Caenorhabditis elegans CELE_K08E4.6 (GOLD domain-containing protein) [Q21336]

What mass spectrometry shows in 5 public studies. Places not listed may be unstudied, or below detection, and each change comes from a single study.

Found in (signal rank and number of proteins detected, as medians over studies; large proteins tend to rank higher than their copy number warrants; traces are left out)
whole body — rank 2200 of 5100 (3 studies, 620 to 2200)
whole organism — rank 2600 of 4500 (1 study)

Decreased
UV-B (60 mJ/cm2, 6 h) vs mock treatment [whole L1 larvae of Caenorhabditis elegans lin-52(n771) mutants]: 1.7-fold (n=5)